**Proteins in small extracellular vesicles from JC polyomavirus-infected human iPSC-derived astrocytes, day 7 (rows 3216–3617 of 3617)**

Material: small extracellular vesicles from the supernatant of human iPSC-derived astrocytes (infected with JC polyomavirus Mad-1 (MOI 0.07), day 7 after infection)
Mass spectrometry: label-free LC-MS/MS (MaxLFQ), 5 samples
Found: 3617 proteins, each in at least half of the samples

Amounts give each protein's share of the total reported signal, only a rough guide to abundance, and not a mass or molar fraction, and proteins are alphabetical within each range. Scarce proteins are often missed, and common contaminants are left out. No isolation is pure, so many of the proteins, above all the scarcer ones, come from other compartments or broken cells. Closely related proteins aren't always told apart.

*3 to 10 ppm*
symbol,description,usual_location
ABCA1,Phospholipid-transporting ATPase ABCA1,cell membrane and endosome
ABCF3,ATP-binding cassette sub-family F member 3,
ADAMTS14,A disintegrin and metalloproteinase with thrombospondin motifs 14,secreted and extracellular space
AGAP3,"Arf-GAP with GTPase, ANK repeat and PH domain-containing protein 3",cytoplasm
AGXT2,"Alanine--glyoxylate aminotransferase 2, mitochondrial",mitochondrion
AJUBA,LIM domain-containing protein ajuba,cytoplasm and cytoskeleton
AMIGO2,Amphoterin-induced protein 2,cell membrane and nucleus
AMOTL2,Angiomotin-like protein 2,recycling endosome and cytoplasm
ARFGAP2,ADP-ribosylation factor GTPase-activating protein 2,cytoplasm and Golgi
ARHGAP21,Rho GTPase-activating protein 21,Golgi and cell junction
ARSB,Arylsulfatase B,lysosome and cell surface
ARSJ,Arylsulfatase J,secreted
ATG4B,Cysteine protease ATG4B,cytoplasm and cytosol
ATG9A,Autophagy-related protein 9A,preautophagosomal structure membrane and cytoplasmic vesicle
ATP6V0A2,V-type proton ATPase 116 kDa subunit a 2,cell membrane and endosome membrane
ATRX,Transcriptional regulator ATRX,nucleus and chromosome
B4GALNT1,"Beta-1,4 N-acetylgalactosaminyltransferase 1",Golgi
BLTP1,Bridge-like lipid transfer protein family member 1,cell membrane and endoplasmic reticulum
BST2,Bone marrow stromal antigen 2,Golgi and cell membrane
C19orf25,UPF0449 protein C19orf25,
C2orf72,Uncharacterized protein C2orf72,
CBL,E3 ubiquitin-protein ligase CBL,cytoplasm and cell membrane
CBX1,Chromobox protein homolog 1,nucleus
CCP110,Centriolar coiled-coil protein of 110 kDa,cytoplasm and cytoskeleton
CD46,Membrane cofactor protein,cytoplasmic vesicle and secretory vesicle
CDC42EP4,Cdc42 effector protein 4,endomembrane system and cytoplasm
CDH4,Cadherin-4,cell membrane
CDKN2C,Cyclin-dependent kinase 4 inhibitor C,
CELF2,CUGBP Elav-like family member 2,nucleus and cytoplasm
CENPV,Centromere protein V,chromosome and centromere
CFAP20,Cilia- and flagella-associated protein 20,nucleus and cytoplasm
CLINT1,Clathrin interactor 1,cytoplasm and perinuclear region
CMIP,C-Maf-inducing protein,nucleus and cytoplasm
CNNM2,Metal transporter CNNM2,cell membrane
CNTNAP1,Contactin-associated protein 1,membrane and cell junction
COA6,Cytochrome c oxidase assembly factor 6 homolog,mitochondrion
COL25A1,Collagen alpha-1(XXV) chain,membrane
COL6A2,Collagen alpha-2(VI) chain,secreted and extracellular space
COMMD5,COMM domain-containing protein 5,cytoplasm and nucleus
COX7C,"Cytochrome c oxidase subunit 7C, mitochondrial",mitochondrion
CRELD1,Protein disulfide isomerase CRELD1,membrane
CRELD2,Protein disulfide isomerase CRELD2,endoplasmic reticulum
CTSL,Procathepsin L,lysosome and apical cell membrane
DCAKD,Dephospho-CoA kinase domain-containing protein,
DCPS,m7GpppX diphosphatase,cytoplasm and nucleus
DCTD,Deoxycytidylate deaminase,
DCUN1D1,DCN1-like protein 1,nucleus and cytoplasm
DCXR,L-xylulose reductase,membrane
DDX19B/DDX19A,ATP-dependent RNA helicase DDX19B,cytoplasm and nucleus
DDX24,ATP-dependent RNA helicase DDX24,cytoplasm and nucleus
DGKZ,Diacylglycerol kinase zeta,nucleus and cytoplasm
DHX29,ATP-dependent RNA helicase DHX29,cytoplasm
DHX30,ATP-dependent RNA helicase DHX30,cytoplasm and mitochondrion
DIS3L2,DIS3-like exonuclease 2,cytoplasm and p-body
DISP1,Protein dispatched homolog 1,membrane
DISP2,Protein dispatched homolog 2,membrane
DNAJB6,DnaJ homolog subfamily B member 6,cytoplasm and perinuclear region
DNAJC1,DnaJ homolog subfamily C member 1,endoplasmic reticulum and nucleus
DNAL1,Dynein axonemal light chain 1,cytoplasm and cytoskeleton
DOCK11,Dedicator of cytokinesis protein 11,
DPM1,Dolichol-phosphate mannosyltransferase subunit 1,endoplasmic reticulum
DSP,Desmoplakin,cell junction and desmosome
EEF2K,Eukaryotic elongation factor 2 kinase,
EIF2AK4,eIF-2-alpha kinase GCN2,cytoplasm
EIF2D,Eukaryotic translation initiation factor 2D,cytoplasm
EIF4G3,Eukaryotic translation initiation factor 4 gamma 3,
ELFN1,Protein ELFN1,membrane and cell projection
EMC8,ER membrane protein complex subunit 8,endoplasmic reticulum
EPM2AIP1,EPM2A-interacting protein 1,endoplasmic reticulum
ERAP1,Endoplasmic reticulum aminopeptidase 1,endoplasmic reticulum
ERLEC1,Endoplasmic reticulum lectin 1,endoplasmic reticulum
EVI5,Ecotropic viral integration site 5 protein homolog,nucleus and cytoplasm
EVL,Ena/VASP-like protein,cytoplasm and cytoskeleton
EXOSC5,Exosome complex component RRP46,nucleus and nucleolus
FCHO2,F-BAR domain only protein 2,membrane and clathrin-coated pit
FER,Tyrosine-protein kinase Fer,cytoplasm and cytoskeleton
FEZ2,Fasciculation and elongation protein zeta-2,
FIBIN,Fin bud initiation factor homolog,secreted and Golgi
FRG1,Protein FRG1,nucleus and cajal body
FTO,Alpha-ketoglutarate-dependent dioxygenase FTO,nucleus and cytoplasm
GAB2,GRB2-associated-binding protein 2,cytoplasm and cell membrane
GGA2,ADP-ribosylation factor-binding protein GGA2,Golgi and endosome membrane
GGPS1,Geranylgeranyl pyrophosphate synthase,cytoplasm and perinuclear region
GNPNAT1,Glucosamine 6-phosphate N-acetyltransferase,Golgi and endosome membrane
GPD1L,Glycerol-3-phosphate dehydrogenase 1-like protein,cytoplasm
GTF2A1,Transcription initiation factor IIA subunit 1,nucleus
HAUS1,HAUS augmin-like complex subunit 1,cytoplasm and cytoskeleton
HAUS8,HAUS augmin-like complex subunit 8,cytoplasm and cytoskeleton
HDAC6,Protein deacetylase HDAC6,cytoplasm and cytoskeleton
HDDC2,5'-deoxynucleotidase HDDC2,
HECTD1,E3 ubiquitin-protein ligase HECTD1,
HEPH,Hephaestin,basolateral cell membrane
HGH1,Protein HGH1 homolog,
HIBCH,"3-hydroxyisobutyryl-CoA hydrolase, mitochondrial",mitochondrion
HIF1AN,Hypoxia-inducible factor 1-alpha inhibitor,nucleus and cytoplasm
HIP1R,Huntingtin-interacting protein 1-related protein,cytoplasm and perinuclear region
HNRNPLL,Heterogeneous nuclear ribonucleoprotein L-like,
HSPA12B,Heat shock 70 kDa protein 12B,
IARS2,"Isoleucine--tRNA ligase, mitochondrial",mitochondrion
IK,Protein Red,nucleus and nucleoplasm
ILKAP,Integrin-linked kinase-associated serine/threonine phosphatase 2C,cytoplasm
INPP4A,Inositol polyphosphate-4-phosphatase type I A,early endosome membrane and recycling endosome membrane
ISOC1,Isochorismatase domain-containing protein 1,
KCNMA1,Calcium-activated potassium channel subunit alpha-1,cell membrane
KCNN4,Intermediate conductance calcium-activated potassium channel protein 4,cell membrane and cell projection
KHDRBS3,"KH domain-containing, RNA-binding, signal transduction-associated protein 3",nucleus
KIAA1549L,UPF0606 protein KIAA1549L,membrane
KPNA1,Importin subunit alpha-5,cytoplasm and nucleus
LAMTOR3,Ragulator complex protein LAMTOR3,late endosome membrane
LARP4,La-related protein 4,cytoplasm and stress granule
LEO1,RNA polymerase-associated protein LEO1,nucleus
LETM1,Mitochondrial proton/calcium exchanger protein,mitochondrion
LOXL1,Lysyl oxidase homolog 1,secreted and extracellular space
LRCH3,DISP complex protein LRCH3,cytoplasm
LTBP3,Latent-transforming growth factor beta-binding protein 3,secreted and extracellular space
LYN,Tyrosine-protein kinase Lyn,cell membrane and nucleus
MAN2A1,Alpha-mannosidase 2,Golgi
MAP2K3/MAP2K6,Dual specificity mitogen-activated protein kinase kinase 3,
MAP2K4,Dual specificity mitogen-activated protein kinase kinase 4,cytoplasm and nucleus
MAP4K3,Mitogen-activated protein kinase kinase kinase kinase 3,
MARCHF1,E3 ubiquitin-protein ligase MARCHF1,Golgi and lysosome
MBD3,Methyl-CpG-binding domain protein 3,nucleus and chromosome
MBOAT7,Membrane-bound acylglycerophosphatidylinositol O-acyltransferase MBOAT7,endoplasmic reticulum
MCRIP1,Mapk-regulated corepressor-interacting protein 1,nucleus and cytoplasm
MDGA1,MAM domain-containing glycosylphosphatidylinositol anchor protein 1,cell membrane
MDP1,Magnesium-dependent phosphatase 1,
MED20,Mediator of RNA polymerase II transcription subunit 20,nucleus
MEGF11,Multiple epidermal growth factor-like domains protein 11,cell membrane and basolateral cell membrane
MICALL2,MICAL-like protein 2,cell membrane and cell junction
MITD1,MIT domain-containing protein 1,late endosome membrane and midbody
MKI67,Proliferation marker protein Ki-67,chromosome and nucleus
MKRN2,E3 ubiquitin-protein ligase makorin-2,cytoplasm and nucleus
MLLT11,Protein AF1q,nucleus and cytoplasm
MRE11,Double-strand break repair protein MRE11,nucleus and chromosome
MRPL12,Large ribosomal subunit protein bL12m,mitochondrion
MSTO1,Protein misato homolog 1,mitochondrion and cytoplasm
MTA1,Metastasis-associated protein MTA1,nucleus and cytoplasm
MTCL2,Microtubule cross-linking factor 2,cytoplasm and cytoskeleton
MTHFD2,"Bifunctional methylenetetrahydrofolate dehydrogenase/cyclohydrolase, mitochondrial",mitochondrion
MTMR6,"Phosphatidylinositol-3,5-bisphosphate 3-phosphatase MTMR6",cytoplasm and endoplasmic reticulum
NAGA,Alpha-N-acetylgalactosaminidase,lysosome
NAP1L5,Nucleosome assembly protein 1-like 5,nucleus
NAT14,Probable N-acetyltransferase 14,membrane
NCKIPSD,NCK-interacting protein with SH3 domain,nucleus
NDUFA5,NADH dehydrogenase [ubiquinone] 1 alpha subcomplex subunit 5,mitochondrion
NDUFAF2,NADH dehydrogenase [ubiquinone] 1 alpha subcomplex assembly factor 2,mitochondrion
NDUFS1,"NADH-ubiquinone oxidoreductase 75 kDa subunit, mitochondrial",mitochondrion
NEK7,Serine/threonine-protein kinase Nek7,nucleus and cytoplasm
NLGN1,Neuroligin-1,cell membrane and postsynaptic density
NMNAT1,Nicotinamide/nicotinic acid mononucleotide adenylyltransferase 1,nucleus
NOC2L,Nucleolar complex protein 2 homolog,nucleus and nucleoplasm
NOLC1,Nucleolar and coiled-body phosphoprotein 1,nucleus and nucleolus
NOVA2,RNA-binding protein Nova-2,nucleus
NRDC,Nardilysin,mitochondrion and cell projection
NT5DC1,5'-nucleotidase domain-containing protein 1,
NUCKS1,Nuclear ubiquitous casein and cyclin-dependent kinase substrate 1,nucleus and chromosome
NUDT2,Bis(5'-nucleosyl)-tetraphosphatase [asymmetrical],
NUP54,Nucleoporin p54,nucleus and nuclear pore complex
OAS3,2'-5'-oligoadenylate synthase 3,cytoplasm and nucleus
OCRL,Inositol polyphosphate 5-phosphatase OCRL,cytoplasmic vesicle and phagosome membrane
OGFR,Opioid growth factor receptor,cytoplasm and nucleus
OSBPL11,Oxysterol-binding protein-related protein 11,late endosome membrane and Golgi
PAK1,Serine/threonine-protein kinase PAK 1,cytoplasm and cell junction
PANK4,4'-phosphopantetheine phosphatase,cytoplasm
PARD3B,Partitioning defective 3 homolog B,endomembrane system and cell junction
PARP14,Protein mono-ADP-ribosyltransferase PARP14,nucleus and cytoplasm
PCDH18,Protocadherin-18,cell membrane
PCDH19,Protocadherin-19,cell membrane
PCNP,PEST proteolytic signal-containing nuclear protein,nucleus
PDCL,Phosducin-like protein,cell projection and cilium
PDE4D,"3',5'-cyclic-AMP phosphodiesterase 4D",apical cell membrane and cytoplasm
PDLIM2,PDZ and LIM domain protein 2,cytoplasm and nucleus
PDS5B,Sister chromatid cohesion protein PDS5 homolog B,nucleus
PEAK1,Inactive tyrosine-protein kinase PEAK1,cytoplasm and cytoskeleton
PES1,Pescadillo homolog,nucleus and nucleolus
PHLPP1,PH domain leucine-rich repeat-containing protein phosphatase 1,cytoplasm and membrane
PITRM1,"Presequence protease, mitochondrial",mitochondrion
PLRG1,Pleiotropic regulator 1,nucleus
PML,Protein PML,nucleus and nucleoplasm
PMPCB,Mitochondrial-processing peptidase subunit beta,mitochondrion
PNKP,Bifunctional polynucleotide phosphatase/kinase,nucleus and chromosome
POLD1,DNA polymerase delta catalytic subunit,nucleus
POLR2J,DNA-directed RNA polymerase II subunit RPB11-a,nucleus
PPIP5K2,Inositol hexakisphosphate and diphosphoinositol-pentakisphosphate kinase 2,cytoplasm and cytosol
PPP1R2,Protein phosphatase inhibitor 2,
PRAG1,Inactive tyrosine-protein kinase PRAG1,cytoplasm and cell junction
PRRC2C,Protein PRRC2C,cytoplasm and stress granule
PRTFDC1,Phosphoribosyltransferase domain-containing protein 1,
PSTPIP2,Proline-serine-threonine phosphatase-interacting protein 2,cytoplasm and membrane
PUDP,Pseudouridine-5'-phosphatase,
PYM1,Partner of Y14 and mago,cytoplasm and nucleus
QTRT2,Queuine tRNA-ribosyltransferase accessory subunit 2,cytoplasm and mitochondrion
RABL6,Rab-like protein 6,cytoplasm and nucleus
RASA2,Ras GTPase-activating protein 2,cytoplasm and perinuclear region
RBM12,RNA-binding protein 12,nucleus
RBM17,Splicing factor 45,nucleus
REEP6,Receptor expression-enhancing protein 6,endoplasmic reticulum and cytoplasmic vesicle
RFC3,Replication factor C subunit 3,nucleus
RNF181,E3 ubiquitin-protein ligase RNF181,
RRAGB/RRAGA,Ras-related GTP-binding protein B,cytoplasm and lysosome
RTKN,Rhotekin,
RTN1,Reticulon-1,endoplasmic reticulum and Golgi
SERF2,Small EDRK-rich factor 2,
SESTD1,SEC14 domain and spectrin repeat-containing protein 1,
SETD3,Actin-histidine N-methyltransferase,cytoplasm and nucleus
SH2B1,SH2B adapter protein 1,cytoplasm and membrane
SH3BP5L,SH3 domain-binding protein 5-like,
SHOC2,Leucine-rich repeat protein SHOC-2,cytoplasm and nucleus
SIDT2,SID1 transmembrane family member 2,lysosome and cell membrane
SIPA1L1,Signal-induced proliferation-associated 1-like protein 1,cytoplasm and cytoskeleton
SKA3,Spindle and kinetochore-associated protein 3,cytoplasm and cytoskeleton
SLC20A1,Sodium-dependent phosphate transporter 1,cell membrane
SLC27A1,Long-chain fatty acid transport protein 1,cell membrane and endomembrane system
SLC27A4,Long-chain fatty acid transport protein 4,endoplasmic reticulum
SLCO3A1,Solute carrier organic anion transporter family member 3A1,basolateral cell membrane and apical cell membrane
SLTM,SAFB-like transcription modulator,nucleus
SMAD4,Mothers against decapentaplegic homolog 4,cytoplasm and nucleus
SMCHD1,Structural maintenance of chromosomes flexible hinge domain-containing protein 1,chromosome
SMG8,Nonsense-mediated mRNA decay factor SMG8,
SMN1,Survival motor neuron protein,nucleus and gem
SNTA1,Alpha-1-syntrophin,cell membrane and sarcolemma
SNX11,Sorting nexin-11,cell membrane and endosome
SPAG5,Sperm-associated antigen 5,cytoplasm and cytoskeleton
SPECC1L,Cytospin-A,cytoplasm and cytoskeleton
SPIRE1,Protein spire homolog 1,cytoplasm and cytoskeleton
SSU72,RNA polymerase II subunit A C-terminal domain phosphatase SSU72,nucleus and cytoplasm
STK11,Serine/threonine-protein kinase STK11,nucleus and cytoplasm
STK4,Serine/threonine-protein kinase 4,cytoplasm and nucleus
STMN3,Stathmin-3,Golgi and cell projection
STT3B,Dolichyl-diphosphooligosaccharide--protein glycosyltransferase subunit STT3B,endoplasmic reticulum
STX18,Syntaxin-18,endoplasmic reticulum and Golgi
STXBP6,Syntaxin-binding protein 6,cytoplasm and membrane
TACC3,Transforming acidic coiled-coil-containing protein 3,cytoplasm and cytoskeleton
TBC1D23,TBC1 domain family member 23,Golgi and cytoplasmic vesicle
TBC1D24,TBC1 domain family member 24,cell membrane and cytoplasm
TBK1,Serine/threonine-protein kinase TBK1,cytoplasm
TCF25,Ribosome quality control complex subunit TCF25,nucleus and cytoplasm
TEP1,Telomerase protein component 1,nucleus and chromosome
TFCP2,Alpha-globin transcription factor CP2,nucleus
THOC3,THO complex subunit 3,nucleus
THUMPD3,tRNA (guanine(6)-N(2))-methyltransferase THUMP3,cytoplasm
TLNRD1,Talin rod domain-containing protein 1,
TMCC1,Transmembrane and coiled-coil domains protein 1,endoplasmic reticulum
TMEM51,Transmembrane protein 51,membrane
TMTC3,Protein O-mannosyl-transferase TMTC3,membrane and endoplasmic reticulum
TNS2,Tensin-2,cell junction and focal adhesion
TOR1A,Torsin-1A,endoplasmic reticulum and nucleus
TP53BP1,TP53-binding protein 1,nucleus and chromosome
TP53BP2,Apoptosis-stimulating of p53 protein 2,cytoplasm and perinuclear region
TRAF2,TNF receptor-associated factor 2,cytoplasm
TRAFD1,TRAF-type zinc finger domain-containing protein 1,
TRAPPC6B,Trafficking protein particle complex subunit 6B,Golgi and endoplasmic reticulum
TRAPPC8,Trafficking protein particle complex subunit 8,Golgi
TRIM22,E3 ubiquitin-protein ligase TRIM22,cytoplasm and nucleus
TRIM9,E3 ubiquitin-protein ligase TRIM9,cytoplasm and cell projection
TRO,Trophinin,
UBE3A,Ubiquitin-protein ligase E3A,cytoplasm and nucleus
UBE3C,Ubiquitin-protein ligase E3C,
UBE4B,Ubiquitin conjugation factor E4 B,cytoplasm and nucleus
UBFD1,Ubiquitin domain-containing protein UBFD1,
UBLCP1,Ubiquitin-like domain-containing CTD phosphatase 1,nucleus
ULBP1,UL16-binding protein 1,cell membrane and endoplasmic reticulum
UNK,RING finger protein unkempt homolog,cytoplasm
UQCRH,"Cytochrome b-c1 complex subunit 6, mitochondrial",mitochondrion
URI1,Unconventional prefoldin RPB5 interactor 1,nucleus and cytoplasm
USE1,Vesicle transport protein USE1,endoplasmic reticulum
USP7,Ubiquitin carboxyl-terminal hydrolase 7,nucleus and cytoplasm
VAMP4,Vesicle-associated membrane protein 4,Golgi
VMA22,Vacuolar ATPase assembly protein VMA22,endosome and lysosome
VPS18,Vacuolar protein sorting-associated protein 18 homolog,late endosome membrane and lysosome
VPS25,Vacuolar protein-sorting-associated protein 25,cytoplasm and endosome membrane
WASHC5,WASH complex subunit 5,cytoplasm and cytosol
WEE1,Wee1-like protein kinase,nucleus
WWP1,NEDD4-like E3 ubiquitin-protein ligase WWP1,cytoplasm and cell membrane
YIF1A,Protein YIF1A,endoplasmic reticulum and Golgi
YIF1B,Protein YIF1B,endoplasmic reticulum and Golgi
YTHDC1,YTH domain-containing protein 1,nucleus
ZC3H7A,Zinc finger CCCH domain-containing protein 7A,nucleus
ZFPL1,Zinc finger protein-like 1,Golgi
ZFYVE19,Abscission/NoCut checkpoint regulator,cytoplasm and cytoskeleton
ZRANB2,Zinc finger Ran-binding domain-containing protein 2,nucleus
ZZEF1,Zinc finger ZZ-type and EF-hand domain-containing protein 1,

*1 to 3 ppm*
gene,description,usual_location
ACBD6,Acyl-CoA-binding domain-containing protein 6,cytoplasm and nucleus
AGO2,Protein argonaute-2,cytoplasm and p-body
ANAPC16,Anaphase-promoting complex subunit 16,cytoplasm and nucleus
ANK1,Ankyrin-1,cytoplasm and cytoskeleton
ANKRD17,Ankyrin repeat domain-containing protein 17,cytoplasm and nucleus
ARMC10,Armadillo repeat-containing protein 10,endoplasmic reticulum and mitochondrion
ARMCX3,Armadillo repeat-containing X-linked protein 3,mitochondrion and cytoplasm
ARMT1,Damage-control phosphatase ARMT1,
ATE1,Arginyl-tRNA--protein transferase 1,nucleus and cytoplasm
ATP2B3,Plasma membrane calcium-transporting ATPase 3,cell membrane and presynaptic cell membrane
BIN3,Bridging integrator 3,cytoplasm and cytoskeleton
BPHL,Serine hydrolase BPHL,mitochondrion
CAPG,Macrophage-capping protein,nucleus and cytoplasm
CASP6,Caspase-6,cytoplasm and nucleus
CCDC43,Coiled-coil domain-containing protein 43,
CCDC85C,Coiled-coil domain-containing protein 85C,cell junction and tight junction
CEP41,Centrosomal protein of 41 kDa,cytoplasm and cytoskeleton
CHPF2,Chondroitin sulfate glucuronyltransferase,Golgi
CHRM3,Muscarinic acetylcholine receptor M3,cell membrane and postsynaptic cell membrane
CIAO2A,Cytosolic iron-sulfur assembly component 2A,cytoplasm
CIBAR1,CBY1-interacting BAR domain-containing protein 1,cytoplasm and cytoskeleton
CUL4A,Cullin-4A,
CYP20A1,Cytochrome P450 20A1,membrane
DCP1A,mRNA-decapping enzyme 1A,cytoplasm and p-body
DDX23,Probable ATP-dependent RNA helicase DDX23,nucleus and chromosome
DDX27,Probable ATP-dependent RNA helicase DDX27,nucleus and nucleolus
DHRS4,Dehydrogenase/reductase SDR family member 4,peroxisome and nucleus
DIPK1A,Divergent protein kinase domain 1A,endoplasmic reticulum
DNMBP,Dynamin-binding protein,cytoplasm and Golgi
DTX2,Probable E3 ubiquitin-protein ligase DTX2,cytoplasm and nucleus
EML2,Echinoderm microtubule-associated protein-like 2,cytoplasm and cytoskeleton
EPHA5,Ephrin type-A receptor 5,cell membrane and cell projection
ERGIC3,Endoplasmic reticulum-Golgi intermediate compartment protein 3,endoplasmic reticulum and Golgi
EVI5L,EVI5-like protein,
FAM50A,Protein FAM50A,nucleus
FBXL2,F-box/LRR-repeat protein 2,membrane
FGF1,Fibroblast growth factor 1,secreted and cytoplasm
FMN2,Formin-2,cytoplasm and cytoskeleton
GABARAP/GABARAPL1,Gamma-aminobutyric acid receptor-associated protein,cytoplasmic vesicle and autophagosome membrane
GCLC,Glutamate--cysteine ligase catalytic subunit,
GOLPH3,Golgi phosphoprotein 3,Golgi and mitochondrion
GOPC,Golgi-associated PDZ and coiled-coil motif-containing protein,cytoplasm and Golgi
GTPBP4,GTP-binding protein 4,nucleus and nucleolus
HERC2,E3 ubiquitin-protein ligase HERC2,cytoplasm and cytoskeleton
HMGN2,Non-histone chromosomal protein HMG-17,nucleus and cytoplasm
HRH1,Histamine H1 receptor,cell membrane
HTATSF1,17S U2 SnRNP complex component HTATSF1,nucleus and chromosome
HTT,Huntingtin,cytoplasm and nucleus
IFNGR1,Interferon gamma receptor 1,cell membrane
JAGN1,Protein jagunal homolog 1,endoplasmic reticulum
KIF15,Kinesin-like protein KIF15,cytoplasm and cytoskeleton
KIF1C,Kinesin-like protein KIF1C,cytoplasm and cytoskeleton
KIF5A,Kinesin heavy chain isoform 5A,cytoplasm and perinuclear region
KSR1,Kinase suppressor of Ras 1,cytoplasm and membrane
LPAR1,Lysophosphatidic acid receptor 1,cell surface and cell membrane
LRRC8D,Volume-regulated anion channel subunit LRRC8D,cell membrane and endoplasmic reticulum
MAVS,Mitochondrial antiviral-signaling protein,mitochondrion and peroxisome
MCMBP,Mini-chromosome maintenance complex-binding protein,nucleus
MED22,Mediator of RNA polymerase II transcription subunit 22,nucleus
MEST,Mesoderm-specific transcript homolog protein,endoplasmic reticulum
METTL13,eEF1A lysine and N-terminal methyltransferase,cytoplasm and nucleus
MLH1,DNA mismatch repair protein Mlh1,nucleus and chromosome
MTCL3,Microtubule cross-linking factor 3,membrane
NDUFS6,"NADH dehydrogenase [ubiquinone] iron-sulfur protein 6, mitochondrial",mitochondrion
NETO2,Neuropilin and tolloid-like protein 2,membrane
NF1,Neurofibromin,nucleus and nucleolus
NFKBIB,NF-kappa-B inhibitor beta,cytoplasm and nucleus
NOP10,H/ACA ribonucleoprotein complex subunit 3,nucleus and nucleolus
NUP50,Nuclear pore complex protein Nup50,nucleus and nuclear pore complex
OSBPL10,Oxysterol-binding protein-related protein 10,cytoplasm and cytoskeleton
PAIP2,Polyadenylate-binding protein-interacting protein 2,cytoplasm
PCID2,PCI domain-containing protein 2,cytoplasm and nucleus
PDCL3,Phosducin-like protein 3,cytoplasm and perinuclear region
POGLUT2,Protein O-glucosyltransferase 2,endoplasmic reticulum
POLR2H,"DNA-directed RNA polymerases I, II, and III subunit RPABC3",nucleus and nucleolus
POU3F2/POU3F3/POU3F1/…,"POU domain, class 3, transcription factor 2",nucleus
PPP2R5C,Serine/threonine-protein phosphatase 2A 56 kDa regulatory subunit gamma isoform,nucleus and chromosome
PRPH,Peripherin,cytoplasm and cytoskeleton
PSMF1,Proteasome inhibitor PI31 subunit,cytoplasm and endoplasmic reticulum
PTBP3,Polypyrimidine tract-binding protein 3,
PYCR1,"Pyrroline-5-carboxylate reductase 1, mitochondrial",mitochondrion
RBM28,RNA-binding protein 28,nucleus and nucleolus
RFK,Riboflavin kinase,cytoplasm
RICTOR,Rapamycin-insensitive companion of mTOR,cell membrane and endoplasmic reticulum
RNF20,E3 ubiquitin-protein ligase BRE1A,nucleus
RNF213,E3 ubiquitin-protein ligase RNF213,cytoplasm and cytosol
RPRD1B,Regulation of nuclear pre-mRNA domain-containing protein 1B,nucleus
S100A4,Protein S100-A4,secreted and nucleus
SAFB,Scaffold attachment factor B1,nucleus
SEC61B,Protein transport protein Sec61 subunit beta,endoplasmic reticulum
SH3BP5,SH3 domain-binding protein 5,cytoplasmic vesicle membrane and mitochondrion
SLAIN1,SLAIN motif-containing protein 1,cytoplasm and cytoskeleton
SLC25A11,Mitochondrial 2-oxoglutarate/malate carrier protein,mitochondrion
SLC39A7,Zinc transporter SLC39A7,endoplasmic reticulum and Golgi
SPATS2,Spermatogenesis-associated serine-rich protein 2,cytoplasm
SPTLC2,Serine palmitoyltransferase 2,endoplasmic reticulum
SSNA1,Microtubule nucleation factor SSNA1,nucleus and cytoplasm
ST3GAL2,"CMP-N-acetylneuraminate-beta-galactosamide-alpha-2,3-sialyltransferase 2",Golgi and secreted
TFAM,"Transcription factor A, mitochondrial",mitochondrion
TIMM10,Mitochondrial import inner membrane translocase subunit Tim10,mitochondrion
TPRKB,EKC/KEOPS complex subunit TPRKB,cytoplasm and cytosol
TRAPPC5,Trafficking protein particle complex subunit 5,Golgi and endoplasmic reticulum
TRPM4,Transient receptor potential cation channel subfamily M member 4,cell membrane and endoplasmic reticulum
TSR2,Pre-rRNA-processing protein TSR2 homolog,
UBE2F,NEDD8-conjugating enzyme UBE2F,
UEVLD,Ubiquitin-conjugating enzyme E2 variant 3,
UPF2,Regulator of nonsense transcripts 2,cytoplasm and perinuclear region
UPP1,Uridine phosphorylase 1,
VCAM1,Vascular cell adhesion protein 1,cell membrane and secreted
VPS53,Vacuolar protein sorting-associated protein 53 homolog,Golgi and endosome membrane
WDR81,WD repeat-containing protein 81,early endosome membrane and late endosome membrane
YTHDF1/YTHDF3,YTH domain-containing family protein 1,cytoplasm and p-body
ZNF330,Zinc finger protein 330,nucleus and nucleolus

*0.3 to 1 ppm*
gene,protein_name,usual_location
ARL13B,ADP-ribosylation factor-like protein 13B,cell projection and cilium membrane
ARMC6,Armadillo repeat-containing protein 6,
ATAD3A/ATAD3B,ATPase family AAA domain-containing protein 3A,mitochondrion
DNAJC21,DnaJ homolog subfamily C member 21,cytoplasm and nucleus
HMGN1,Non-histone chromosomal protein HMG-14,nucleus and cytoplasm
PFKFB3,"6-phosphofructo-2-kinase/fructose-2,6-bisphosphatase 3",
SHFL,Shiftless antiviral inhibitor of ribosomal frameshifting protein,cytoplasm and nucleus